# At5g49930 (zinc knuckle (CCHC-type) family protein) in Arabidopsis thaliana

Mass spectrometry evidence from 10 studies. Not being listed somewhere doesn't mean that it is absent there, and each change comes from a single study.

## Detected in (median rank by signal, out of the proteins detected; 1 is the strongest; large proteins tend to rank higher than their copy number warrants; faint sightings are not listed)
  cell suspension culture	#2200 of 4800 (1 study)
  cultured cells	#2300 of 3500 (1 study)
  root	#3600 of 7600 (3 studies, 1700 to 5100)

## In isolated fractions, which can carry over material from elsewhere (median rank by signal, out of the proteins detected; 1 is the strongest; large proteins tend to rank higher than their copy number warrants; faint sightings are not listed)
  leaf, cell wall	#340 of 2300 (1 study)
  cultured cells, clathrin-coated vesicles	#1000 of 3400 (1 study)

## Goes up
  Arabidopsis thaliana suspension cell cultures; phosphate vs phosphite: 1.6x (n=4)
  seedlings of Arabidopsis thaliana Col-0; 150 mM NaCl for 2 days vs untreated, in Col-0: quantified only in Col-0 salt (n=3)

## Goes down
  whole seedlings of Arabidopsis thaliana Col-0 grown 3 days in the dark; 96 h white light vs 0 h (etiolated): 1.7x (n=3)
  Arabidopsis thaliana Col-0 plants; nitrogen starvation vs control with nitrogen: 12x (n=4)
  Arabidopsis thaliana plants; carbon starvation vs control with carbon, in atg7 knockout: 2.6x (n=4)
  Arabidopsis thaliana plants; nitrogen starvation vs control with nitrogen, in atg7 knockout: 2.8x (n=4)
  Arabidopsis thaliana plants; carbon starvation vs control with carbon, in atg8 nine-gene mutant: 2.4x (n=4)
  Arabidopsis thaliana plants; nitrogen starvation vs control with nitrogen, in atg8 nine-gene mutant: 1.9x (n=4)